Proteins of human blood plasma depleted of abundant proteins, from rheumatoid arthritis patients and healthy donors [1-218 of 656]

Blood plasma collected in EDTA from adults with active rheumatoid arthritis despite methotrexate treatment, and from healthy donors, was passed over a resin that removes the 14 most abundant plasma proteins, including albumin, immunoglobulins, apolipoprotein A-I, fibrinogen, transferrin and alpha-1-antitrypsin. This lets less abundant proteins be measured. The remaining proteins were digested with trypsin and measured by data-independent (SWATH) mass spectrometry. Here the samples from patients and donors are considered together, with patients making up most of the group.

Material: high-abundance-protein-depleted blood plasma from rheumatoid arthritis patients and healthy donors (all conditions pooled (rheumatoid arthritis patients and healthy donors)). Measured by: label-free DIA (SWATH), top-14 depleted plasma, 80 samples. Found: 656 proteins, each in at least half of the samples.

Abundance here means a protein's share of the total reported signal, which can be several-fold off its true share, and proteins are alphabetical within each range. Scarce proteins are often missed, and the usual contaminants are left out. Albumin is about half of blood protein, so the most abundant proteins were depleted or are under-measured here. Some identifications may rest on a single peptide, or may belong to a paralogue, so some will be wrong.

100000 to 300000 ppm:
APOA1 (Apolipoprotein A-I); HPX (Hemopexin).

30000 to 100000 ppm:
ALB (Albumin); APOA2 (Apolipoprotein A-II); C3 (Complement C3); GC (Vitamin D-binding protein); SERPINA3 (Alpha-1-antichymotrypsin); SERPING1 (Plasma protease C1 inhibitor).

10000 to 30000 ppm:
A1BG (Alpha-1B-glycoprotein); AHSG (Alpha-2-HS-glycoprotein); AMBP (Protein AMBP); C4A (Complement C4-A); C4BPA (C4b-binding protein alpha chain); CP (Ceruloplasmin); VTN (Vitronectin).

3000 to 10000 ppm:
AFM (Afamin); AGT (Angiotensinogen); APCS (Serum amyloid P-component); APOA4 (Apolipoprotein A-IV); APOB (Apolipoprotein B-100); APOC3 (Apolipoprotein C-III); APOE (Apolipoprotein E); APOH (Beta-2-glycoprotein 1); APOM (Apolipoprotein M); C4BPB (C4b-binding protein beta chain); C9 (Complement component C9); CFB (Complement factor B); CFH (Complement factor H); CFI (Complement factor I); CLU (Clusterin); F2 (Prothrombin); FN1 (Fibronectin); HRG (Histidine-rich glycoprotein); IGKC (Immunoglobulin kappa constant); ITIH1 (Inter-alpha-trypsin inhibitor heavy chain H1); ITIH2 (Inter-alpha-trypsin inhibitor heavy chain H2); ITIH4 (Inter-alpha-trypsin inhibitor heavy chain H4); KNG1 (Kininogen-1); LRG1 (Leucine-rich alpha-2-glycoprotein); PLG (Plasminogen); SERPINA1 (Alpha-1-antitrypsin); SERPINC1 (Antithrombin-III); SERPIND1 (Heparin cofactor 2); SERPINF2 (Alpha-2-antiplasmin).

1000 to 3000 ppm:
ACTB (Actin, cytoplasmic 1); ADIPOQ (Adiponectin); APOC1 (Apolipoprotein C-I); APOC2 (Apolipoprotein C-II); APOD (Apolipoprotein D); ATRN (Attractin); AZGP1 (Zinc-alpha-2-glycoprotein); C1QA (Complement C1q subcomponent subunit A); C1QB (Complement C1q subcomponent subunit B); C1QC (Complement C1q subcomponent subunit C); C1R (Complement C1r subcomponent); C1S (Complement C1s subcomponent); C2 (Complement C2); C4B (Complement C4-B); C5 (Complement C5); C6 (Complement component C6); C7 (Complement component C7); C8A (Complement component C8 alpha chain); C8B (Complement component C8 beta chain); C8G (Complement component C8 gamma chain); CDC37 (Hsp90 co-chaperone Cdc37); CFHR1 (Complement factor H-related protein 1); CFHR3 (Complement factor H-related protein 3); CPB2 (Carboxypeptidase B2); CPN1 (Carboxypeptidase N catalytic chain); CPN2 (Carboxypeptidase N subunit 2); DNAH3 (Dynein axonemal heavy chain 3); ECM1 (Extracellular matrix protein 1); F10 (Coagulation factor X).
F12 (Coagulation factor XII); FBLN1 (Fibulin-1); FCN3 (Ficolin-3); GSN (Gelsolin); HP (Haptoglobin); IGFALS (Insulin-like growth factor-binding protein complex acid labile subunit); IGHA1 (Immunoglobulin heavy constant alpha 1); IGHA2 (Immunoglobulin heavy constant alpha 2); ITIH3 (Inter-alpha-trypsin inhibitor heavy chain H3); KLKB1 (Plasma kallikrein); LGALS3BP (Galectin-3-binding protein); LPA (Apolipoprotein(a)); LUM (Lumican); ORM2 (Alpha-1-acid glycoprotein 2); P0DOX5 (Immunoglobulin gamma-1 heavy chain); P0DOX7 (Immunoglobulin kappa light chain); PGLYRP2 (N-acetylmuramoyl-L-alanine amidase); PON1 (Serum paraoxonase/arylesterase 1); PPBP (Platelet basic protein); PROS1 (Vitamin K-dependent protein S); PZP (Pregnancy zone protein); RBP4 (Retinol-binding protein 4); RCN1 (Reticulocalbin-1); SAA1 (Serum amyloid A-1 protein); SAA4 (Serum amyloid A-4 protein); SERPINA4 (Kallistatin); SERPINA6 (Corticosteroid-binding globulin); SERPINA7 (Thyroxine-binding globulin); SERPINF1 (Pigment epithelium-derived factor).
TF (Serotransferrin); TTN (Titin); TTR (Transthyretin).

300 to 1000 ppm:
A2M (Alpha-2-macroglobulin); APOF (Apolipoprotein F); APOL1 (Apolipoprotein L1); BCHE (Cholinesterase); BTD (Biotinidase); C1RL (Complement C1r subcomponent-like protein); CA1 (Carbonic anhydrase 1); CD14 (Monocyte differentiation antigen CD14); CD44 (CD44 antigen); CD5L (CD5 antigen-like); CFHR2 (Complement factor H-related protein 2); CFP (Properdin); CLEC3B (Tetranectin); CNDP1 (Beta-Ala-His dipeptidase); CPOX (Oxygen-dependent coproporphyrinogen-III oxidase, mitochondrial); CRP (C-reactive protein); DHX8 (ATP-dependent RNA helicase DHX8); DST (Dystonin); EFEMP1 (EGF-containing fibulin-like extracellular matrix protein 1); F11 (Coagulation factor XI); F13A1 (Coagulation factor XIII A chain); F13B (Coagulation factor XIII B chain); F9 (Coagulation factor IX); FCGBP (IgGFc-binding protein); FETUB (Fetuin-B); FGA (Fibrinogen alpha chain); FGB (Fibrinogen beta chain); FGG (Fibrinogen gamma chain); GP1BA (Platelet glycoprotein Ib alpha chain).
GPLD1 (Phosphatidylinositol-glycan-specific phospholipase D); GPX3 (Glutathione peroxidase 3); HABP2 (Factor VII-activating protease); HBB (Hemoglobin subunit beta); HBG1 (Hemoglobin subunit gamma-1); HGFAC (Hepatocyte growth factor activator serine protease); IGF2 (Insulin-like growth factor 2); IGFBP3 (Insulin-like growth factor-binding protein 3); IGHG2 (Immunoglobulin heavy constant gamma 2); IGLC3 (Immunoglobulin lambda constant 3); INHBC (Inhibin beta C chain); LBP (Lipopolysaccharide-binding protein); LCAT (Phosphatidylcholine-sterol acyltransferase); LYVE1 (Lymphatic vessel endothelial hyaluronic acid receptor 1); LYZ (Lysozyme C); MASP1 (Mannan-binding lectin serine protease 1); MBL2 (Mannose-binding protein C); MST1 (Hepatocyte growth factor-like protein); ORM1 (Alpha-1-acid glycoprotein 1); P0DOX2 (Immunoglobulin alpha-2 heavy chain); P0DOX6 (Immunoglobulin mu heavy chain); P0DOX8 (Immunoglobulin lambda-1 light chain); PF4 (Platelet factor 4); POSTN (Periostin); PRG4 (Proteoglycan 4); RAC1 (Ras-related C3 botulinum toxin substrate 1); S100A8 (Protein S100-A8); S100A9 (Protein S100-A9); SELENOP (Selenoprotein P).
SERPINA10 (Protein Z-dependent protease inhibitor); SERPINA5 (Plasma serine protease inhibitor); SHBG (Sex hormone-binding globulin); TFRC (Transferrin receptor protein 1); THBS1 (Thrombospondin-1); VWF (von Willebrand factor).

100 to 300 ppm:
ACTC1/ACTA1 (Actin, alpha cardiac muscle 1); ACTN1 (Alpha-actinin-1); APOC4 (Apolipoprotein C-IV); B2M (Beta-2-microglobulin); CDH5 (Cadherin-5); CFD (Complement factor D); CRTAC1 (Cartilage acidic protein 1); CST3 (Cystatin-C); DBH (Dopamine beta-hydroxylase); F5 (Coagulation factor V).
FCGR3A (Low affinity immunoglobulin gamma Fc region receptor III-A); FERMT3 (Fermitin family homolog 3); GAPDH (Glyceraldehyde-3-phosphate dehydrogenase); IGFBP5 (Insulin-like growth factor-binding protein 5); IGHG4 (Immunoglobulin heavy constant gamma 4); IGHM (Immunoglobulin heavy constant mu); IGKV2-29 (Immunoglobulin kappa variable 2-29); IGKV3-15 (Immunoglobulin kappa variable 3-15); IGKV3-20 (Immunoglobulin kappa variable 3-20); ITGB2 (Integrin beta-2).
LCP1 (Plastin-2); LDHB (L-lactate dehydrogenase B chain); LRP1 (Prolow-density lipoprotein receptor-related protein 1); MAN1A1 (Mannosyl-oligosaccharide 1,2-alpha-mannosidase IA); MASP2 (Mannan-binding lectin serine protease 2); MYH9 (Myosin-9); PCOLCE (Procollagen C-endopeptidase enhancer 1); PCYOX1 (Prenylcysteine oxidase 1); PEPD (Xaa-Pro dipeptidase); PFN1 (Profilin-1).
PLA2G7 (Platelet-activating factor acetylhydrolase); PLTP (Phospholipid transfer protein); PRDX2 (Peroxiredoxin-2); PROC (Vitamin K-dependent protein C); PROZ (Vitamin K-dependent protein Z); PSMB8 (Proteasome subunit beta type-8); PTGDS (Prostaglandin-H2 D-isomerase); QSOX1 (Sulfhydryl oxidase 1); SELL (L-selectin); SIGLEC16 (Sialic acid-binding Ig-like lectin 16).
SPP2 (Secreted phosphoprotein 24); TGFBI (Transforming growth factor-beta-induced protein ig-h3); THBS4 (Thrombospondin-4); TLN1 (Talin-1); TPM4 (Tropomyosin alpha-4 chain); VASN (Vasorin); VCL (Vinculin); YWHAB (14-3-3 protein beta/alpha); YWHAZ (14-3-3 protein zeta/delta).

Hemopexin, apolipoproteins, complement components and serpin protease inhibitors such as alpha-1-antichymotrypsin and C1 inhibitor rank highest, which is typical of plasma after abundant-protein removal. Several proteins targeted by the depletion resin, notably apolipoprotein A-I and albumin, still rank near the top because depletion is never complete, so their ranks do not reflect their levels in untreated plasma. Because most donors had active rheumatoid arthritis, acute-phase proteins may rank higher than they would in healthy plasma.